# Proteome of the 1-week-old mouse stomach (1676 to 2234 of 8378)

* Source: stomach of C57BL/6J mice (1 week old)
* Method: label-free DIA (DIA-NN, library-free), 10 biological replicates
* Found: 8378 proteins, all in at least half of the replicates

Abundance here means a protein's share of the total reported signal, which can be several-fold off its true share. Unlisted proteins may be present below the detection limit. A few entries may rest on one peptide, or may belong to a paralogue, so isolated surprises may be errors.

| Gene name | Amount (ppm) |
| --- | --- |
| Dpy30 | 64 |
| Znf207 | 64 |
| Krt78 | 64 |
| Scarb2 | 64 |
| Fgg | 64 |
| Dag1 | 64 |
| Chmp1a | 64 |
| Gmps | 64 |
| Arl3 | 64 |
| Cbx3 | 64 |
| Tbcb | 64 |
| Fam25a | 63 |
| Pdcd5 | 63 |
| Ociad2 | 63 |
| Esyt2 | 63 |
| Coro1a | 63 |
| Vamp8 | 63 |
| Blvra | 63 |
| Ppih | 63 |
| Lmo7 | 63 |
| Utrn | 63 |
| Dcps | 63 |
| Vps25 | 63 |
| Chmp3 | 63 |
| Dnajb11 | 63 |
| Gnaq | 63 |
| Mydgf | 63 |
| S100a13 | 63 |
| Tsn | 63 |
| Lrrc47 | 63 |
| Dpt | 63 |
| Ranbp3 | 63 |
| Tial1 | 63 |
| Nrdc | 63 |
| Cacybp | 63 |
| Pqbp1 | 63 |
| Drg1 | 63 |
| Twf2 | 63 |
| Srp9 | 63 |
| Pdcd10 | 63 |
| Qki | 63 |
| Cyp51a1 | 63 |
| Cdk5 | 62 |
| Sec62 | 62 |
| Denr | 62 |
| Ndrg2 | 62 |
| Ubtf | 62 |
| Plin4 | 62 |
| Maob | 62 |
| Tram1 | 62 |
| Eif4g2 | 62 |
| Ppm1a | 62 |
| Rpl22l1 | 62 |
| Ccar1 | 62 |
| Dnhd1 | 62 |
| FAM120A | 62 |
| Cpox | 62 |
| Ap3b1 | 62 |
| Ppfibp1 | 62 |
| Mtdh | 62 |
| Plgrkt | 62 |
| QNG1 | 62 |
| Evpl | 62 |
| Ubqln2 | 62 |
| Septin8 | 62 |
| Adss2 | 62 |
| Fhl2 | 62 |
| Plpbp | 61 |
| Akt1 | 61 |
| Bche | 61 |
| Atad3a | 61 |
| Stx12 | 61 |
| Mta2 | 61 |
| Trim29 | 61 |
| Cdk16 | 61 |
| Slk | 61 |
| Atp6ap1 | 61 |
| Akr7a2 | 61 |
| Eci2 | 61 |
| Farsa | 61 |
| Cdc5l | 61 |
| Pspc1 | 61 |
| Mfap4 | 60 |
| Prxl2a | 60 |
| Eny2 | 60 |
| Cops2 | 60 |
| Muc16 | 60 |
| Ecm1 | 60 |
| Bzw2 | 60 |
| Rhog | 60 |
| Ddah1 | 60 |
| Nit2 | 60 |
| Slc25a10 | 60 |
| Dctn3 | 60 |
| Cyp2f2 | 60 |
| Eif4a2 | 60 |
| Cops6 | 60 |
| Hmgcl | 60 |
| Hcfc1 | 60 |
| Aldh1a2 | 60 |
| Nckap1 | 60 |
| Sec24d | 60 |
| Ppp1r7 | 60 |
| Txnrd1 | 60 |
| Tmx3 | 60 |
| Tcerg1 | 59 |
| Csrp3 | 59 |
| Hgs | 59 |
| Ap1s1 | 59 |
| Isoc2a | 59 |
| Igf2bp2 | 59 |
| Eif3j1/Eif3j2 | 59 |
| Fetub | 59 |
| Nipsnap1 | 59 |
| Arfip1 | 59 |
| Ddx19a | 59 |
| Ykt6 | 59 |
| Tafazzin | 59 |
| Dhrs4 | 59 |
| Bag3 | 59 |
| Parp1 | 59 |
| Cap2 | 59 |
| Gstt1 | 59 |
| Ociad1 | 59 |
| Kyat1 | 59 |
| Smc3 | 59 |
| Sord | 59 |
| Rheb | 59 |
| Trappc3 | 59 |
| Pea15 | 59 |
| Isyna1 | 58 |
| Tomm5 | 58 |
| Marchf6 | 58 |
| Dlg1 | 58 |
| Map3k20 | 58 |
| Endod1 | 58 |
| Atxn10 | 58 |
| Yap1 | 58 |
| Pcca | 58 |
| Rrp1 | 58 |
| Xpnpep1 | 58 |
| Sfxn1 | 58 |
| Eif1ax | 58 |
| Scfd1 | 58 |
| Srp54 | 58 |
| Mtch1 | 58 |
| Enah | 58 |
| Apool | 58 |
| Nudt3 | 58 |
| Hsbp1 | 58 |
| Snrnp40 | 58 |
| Cpsf1 | 58 |
| Snrpc | 57 |
| Bin1 | 57 |
| Fabp7 | 57 |
| Bphl | 57 |
| Tnks1bp1 | 57 |
| Phyhipl | 57 |
| Wasf2 | 57 |
| Fhl3 | 57 |
| Bax | 57 |
| Csde1 | 57 |
| Ncstn | 57 |
| Pgp | 57 |
| Slc25a13 | 57 |
| Pcyt1a | 57 |
| Ankrd6 | 57 |
| Gba1 | 57 |
| Lypd3 | 57 |
| Ubfd1 | 57 |
| Ddi2 | 57 |
| Muc5b | 57 |
| Nmral1 | 57 |
| Csnk1a1 | 57 |
| Mcm6 | 57 |
| Lxn | 57 |
| Uchl5 | 57 |
| Ttll12 | 56 |
| Anpep | 56 |
| Spp1 | 56 |
| Eml4 | 56 |
| Pdpr | 56 |
| Nmt1 | 56 |
| Eif5b | 56 |
| Crtap | 56 |
| Cops3 | 56 |
| Hrnr | 56 |
| Naa15 | 56 |
| Vta1 | 56 |
| G3bp2 | 56 |
| Son | 56 |
| Naxd | 56 |
| Pdcd11 | 56 |
| Ddx21 | 56 |
| Tmem33 | 56 |
| Msra | 56 |
| Pmpcb | 56 |
| Chit1 | 56 |
| Srrm1 | 56 |
| Cd63 | 56 |
| Acsf2 | 56 |
| Rbbp4 | 56 |
| Snx5 | 56 |
| P4ha2 | 55 |
| Pde5a | 55 |
| Pdap1 | 55 |
| Mob4 | 55 |
| Myom1 | 55 |
| Cpped1 | 55 |
| Csnk2a1 | 55 |
| P4ha1 | 55 |
| Sec24c | 55 |
| Arl1 | 55 |
| Impdh2 | 55 |
| Ccar2 | 55 |
| Afg2a | 55 |
| Creg1 | 55 |
| Gcsh | 55 |
| Abi1 | 55 |
| Amdhd1 | 55 |
| Ppme1 | 55 |
| Lgmn | 55 |
| Hint2 | 55 |
| Tfrc | 55 |
| Glyctk | 54 |
| Gtse1 | 54 |
| Hsdl2 | 54 |
| Paip1 | 54 |
| Muc2 | 54 |
| Crot | 54 |
| Ugt2b1 | 54 |
| Czib | 54 |
| Glipr2 | 54 |
| Ube3a | 54 |
| Myo6 | 54 |
| Pfdn6 | 54 |
| Rbm12 | 54 |
| Entpd1 | 54 |
| Ncln | 54 |
| Papss1 | 54 |
| Akr1c18 | 54 |
| Skic8 | 54 |
| Arl6ip1 | 54 |
| Fis1 | 54 |
| Gng2 | 54 |
| Ptgs1 | 54 |
| Kpna3 | 54 |
| Lyg1 | 54 |
| Shmt1 | 54 |
| Ufd1 | 54 |
| Pabpc4 | 54 |
| Rangap1 | 54 |
| Mon2 | 54 |
| Grb2 | 54 |
| C3 | 54 |
| Stard10 | 54 |
| Prkar2b | 54 |
| Mbd1 | 54 |
| Dcakd | 53 |
| Gtf3c1 | 53 |
| Sf3a2 | 53 |
| Arhgef7 | 53 |
| Kpna4 | 53 |
| Ndufa1 | 53 |
| Ppif | 53 |
| Adsl | 53 |
| Plxnb2 | 53 |
| Ddx46 | 53 |
| Zmpste24 | 53 |
| Preb | 53 |
| Fen1 | 53 |
| Padi3 | 53 |
| Dnajb4 | 53 |
| Grn | 53 |
| Tsfm | 53 |
| Smu1 | 53 |
| Faf2 | 53 |
| Ndrg1 | 53 |
| Mars1 | 53 |
| Chmp1b1 | 53 |
| Gamt | 53 |
| Abcb6 | 53 |
| Cask | 53 |
| Eif1 | 53 |
| Mrc2 | 53 |
| Pacsin1 | 53 |
| Apeh | 52 |
| Dctn1 | 52 |
| Timm50 | 52 |
| Nsun2 | 52 |
| Tpr | 52 |
| Rnf20 | 52 |
| Nenf | 52 |
| Afg3l2 | 52 |
| Memo1 | 52 |
| Yipf5 | 52 |
| Fga | 52 |
| Pin1 | 52 |
| Psmd9 | 52 |
| Gucy1a1 | 52 |
| Bag6 | 52 |
| Pls1 | 51 |
| Enpep | 51 |
| Huwe1 | 51 |
| Dnaja1 | 51 |
| Creld2 | 51 |
| Srsf9 | 51 |
| Lgals3bp | 51 |
| Celf2 | 51 |
| Xrn2 | 51 |
| Arhgef12 | 51 |
| Tmco1 | 51 |
| Sun2 | 51 |
| Dmd | 51 |
| Atp1a2 | 51 |
| Fam136a | 51 |
| Cr1l | 51 |
| Mccc1 | 50 |
| Snap23 | 50 |
| Colgalt1 | 50 |
| Tmed5 | 50 |
| Kdm3b | 50 |
| Pdia5 | 50 |
| Ppp2r2a | 50 |
| Gmpr | 50 |
| Ktn1 | 50 |
| Ipo7 | 50 |
| Hacd3 | 50 |
| Nit1 | 50 |
| Mcm7 | 50 |
| Camk2g | 50 |
| Glb1 | 50 |
| Mrc1 | 50 |
| Pakap | 50 |
| Cd248 | 50 |
| Phf5a | 50 |
| Ugt1a7 | 50 |
| Mccc2 | 50 |
| Cox17 | 50 |
| Ap1m1 | 50 |
| Mecr | 50 |
| Sccpdh | 50 |
| Srp72 | 50 |
| Ppp2r5d | 49 |
| Myo1e | 49 |
| Cd99l2 | 49 |
| Chmp1b2 | 49 |
| Csk | 49 |
| Cpa2 | 49 |
| Klk7 | 49 |
| Vapb | 49 |
| Clpp | 49 |
| Nolc1 | 49 |
| Drg2 | 49 |
| Usf3 | 49 |
| Plbd1 | 49 |
| Hsph1 | 49 |
| Farp1 | 49 |
| Slc44a2 | 49 |
| Sf3b6 | 49 |
| Mtatp8 | 49 |
| Sec23ip | 49 |
| Mthfd1l | 49 |
| Arpin | 49 |
| Pcbd2 | 49 |
| Ppm1g | 49 |
| Acy1 | 49 |
| Smad2 | 49 |
| Rprd1b | 49 |
| Iqgap2 | 49 |
| Ero1a | 49 |
| Col6a4 | 49 |
| Fxyd1 | 49 |
| Eps8l2 | 48 |
| Raver1 | 48 |
| Ddx39a | 48 |
| Dkc1 | 48 |
| Gsk3b | 48 |
| Nup93 | 48 |
| Gmfb | 48 |
| Gphn | 48 |
| Hdhd2 | 48 |
| Mrpl58 | 48 |
| Nampt | 48 |
| Pfas | 48 |
| Ctnnbl1 | 48 |
| Ephx1 | 48 |
| Gss | 48 |
| Impa2 | 48 |
| Sh3glb2 | 48 |
| Galnt2 | 48 |
| Arfgap3 | 48 |
| Gyg1 | 48 |
| Arap1 | 48 |
| H6pd | 48 |
| Dnm1 | 48 |
| Kat8 | 48 |
| Sbds | 48 |
| Auh | 48 |
| Nsdhl | 48 |
| Atp6v0a1 | 48 |
| Smarcd1 | 48 |
| Cops5 | 47 |
| Hmga1 | 47 |
| Nars2 | 47 |
| Atxn2l | 47 |
| Galk2 | 47 |
| Prxl2b | 47 |
| Apmap | 47 |
| Ctbp2 | 47 |
| Sdf2l1 | 47 |
| Rrm1 | 47 |
| Dhfr | 47 |
| Vcan | 47 |
| Acot9 | 47 |
| Pitpnb | 47 |
| Obscn | 47 |
| Gpx2 | 47 |
| Metap1 | 47 |
| Ankfy1 | 47 |
| Nek7 | 47 |
| Mycbp | 47 |
| Eps15l1 | 47 |
| Ppp1r14a | 47 |
| Ogfr | 47 |
| Copg2 | 47 |
| Pkp3 | 46 |
| Stim1 | 46 |
| Vps26b | 46 |
| Lyn | 46 |
| Ephx2 | 46 |
| Metap2 | 46 |
| Lamtor2 | 46 |
| Gpd1 | 46 |
| Gpld1 | 46 |
| Cst3 | 46 |
| Spcs1 | 46 |
| Krtdap | 46 |
| Ubap2l | 46 |
| Plcd1 | 46 |
| Cav2 | 46 |
| Rad21 | 46 |
| Suox | 46 |
| Smarca4 | 46 |
| Csad | 46 |
| Hnrnpll | 46 |
| Ptgis | 45 |
| Akr1b8 | 45 |
| Lalba | 45 |
| Ighg1 | 45 |
| Ptprs | 45 |
| Lmf2 | 45 |
| Stoml2 | 45 |
| Ptpn11 | 45 |
| Pcmt1 | 45 |
| Lama2 | 45 |
| Hibch | 45 |
| Ces1d | 45 |
| Fam98b | 45 |
| Map1lc3b | 45 |
| F11r | 45 |
| Scg2 | 45 |
| Cdca3 | 45 |
| Mprip | 45 |
| Acyp1 | 45 |
| Rock2 | 45 |
| Apoo | 45 |
| Bnip1 | 45 |
| Clybl | 45 |
| Fam3c | 45 |
| Pts | 45 |
| Hip1 | 45 |
| Kpna6 | 45 |
| Ppp2r5c | 45 |
| Wbp2 | 45 |
| Slc6a1 | 45 |
| Lzic | 45 |
| Pitrm1 | 45 |
| Dnmt3a | 44 |
| Dis3l | 44 |
| Stub1 | 44 |
| Sfrp1 | 44 |
| Aimp2 | 44 |
| Larp1 | 44 |
| Poglut3 | 44 |
| Osbp | 44 |
| Gcat | 44 |
| Tmem30a | 44 |
| Dnajb1 | 44 |
| Vbp1 | 44 |
| Dpysl4 | 44 |
| Chp1 | 44 |
| Ptgr2 | 44 |
| Cars1 | 44 |
| Agk | 44 |
| Edf1 | 44 |
| Smpd2 | 44 |
| H2-L | 44 |
| Prpf31 | 44 |
| Prpf6 | 44 |
| Ddx23 | 44 |
| Bag1 | 44 |
| Jph2 | 44 |
| Map6 | 44 |
| Mical1 | 43 |
| Srpra | 43 |
| Papss2 | 43 |
| Hmgn5 | 43 |
| Nomo1 | 43 |
| Rab21 | 43 |
| Prkaa1 | 43 |
| Prpf40a | 43 |
| Prps1 | 43 |
| Snw1 | 43 |
| Gcdh | 43 |
| Prkra | 43 |
| Praf2 | 43 |
| Abcf2 | 43 |
| Brk1 | 43 |
| Ctsc | 43 |
| Tsg101 | 43 |
| Stk24 | 43 |
| Cd2ap | 43 |
| Psme3 | 43 |
| Cfi | 43 |
| Nup155 | 43 |
| Emc1 | 43 |
| Mri1 | 43 |
| Map2k7 | 43 |
| Fuca1 | 43 |
| Tmed3 | 42 |
| F2 | 42 |
| Ublcp1 | 42 |
| Pcnp | 42 |
| Tfam | 42 |
| Ap1m2 | 42 |
| Eps8l1 | 42 |
| Aldh1b1 | 42 |
| Ccs | 42 |
| Adh6a | 42 |
| Plpp3 | 42 |
| Mtx1 | 42 |
| Nceh1 | 42 |
| Cmas | 42 |
| Appl1 | 42 |
| Aebp1 | 42 |
| Rap1gds1 | 42 |
| Ctps1 | 42 |
| Rabif | 42 |
| Sart3 | 42 |
| Gmppa | 42 |
| Tnfaip8l1 | 42 |
| Syne2 | 42 |
| Grm5 | 42 |
| Srprb | 42 |
| Tmx4 | 42 |
| Smdt1 | 42 |
| Tmem254 | 42 |
| Letm1 | 42 |